Title: Escherichia coli yqeG – Inner membrane transport protein YqeG [P63340]

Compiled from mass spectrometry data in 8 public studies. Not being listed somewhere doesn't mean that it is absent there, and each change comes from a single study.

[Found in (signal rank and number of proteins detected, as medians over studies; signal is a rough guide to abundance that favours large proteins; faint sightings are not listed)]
  cultured cells | no. 1400 of 2100 (5 studies, 1000 to 1900)

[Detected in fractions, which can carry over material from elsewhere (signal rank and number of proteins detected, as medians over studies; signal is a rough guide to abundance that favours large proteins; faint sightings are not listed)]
  cultured cells, membrane vesicles, gradient fraction 4 | no. 250 of 2000 (1 study)
  cultured cells, membrane vesicles, gradient fraction 3 | no. 230 of 1600 (1 study)
  cultured cells, membrane vesicles, gradient fraction 2 | no. 170 of 760 (1 study)
  cultured cells, membrane vesicles, gradient fraction 5 | no. 300 of 2000 (1 study)
  cultured cells, membrane vesicles, gradient fraction 6 | no. 420 of 2000 (1 study)
  cultured cells, membranes | no. 480 of 2000 (1 study)
  cultured cells, membrane vesicles, gradient fraction 7 | no. 500 of 2000 (1 study)

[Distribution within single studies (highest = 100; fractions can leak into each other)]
  fractions of cultured cells: membrane vesicles, gradient fraction 4 100, membrane vesicles, gradient fraction 3 96, membrane vesicles, gradient fraction 5 77, membrane vesicles, gradient fraction 2 72, down to membrane vesicles 27

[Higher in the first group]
  Escherichia coli ATCC 25922 grown to early stationary phase in Mueller-Hinton broth | nitroxoline-resistant mutant M7 vs wild type | 1.9-fold (n=4)
  Escherichia coli K-12 MG1655 cultures | 5x rnpA49 amplification vs rnpA49 parent, both at 30 C | 1.5-fold (n=2)

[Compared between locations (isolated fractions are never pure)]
  Escherichia coli K-12 MG1655 cells grown in LB to early stationary phase | Tris/Triton X-100-soluble fraction vs Tris-soluble fraction | quantified only in Triton-soluble (n=3)
  Escherichia coli K-12 MG1655 cells grown in LB to early stationary phase | Tris/SDS-soluble fraction vs Tris-soluble fraction | quantified only in SDS-soluble (n=3)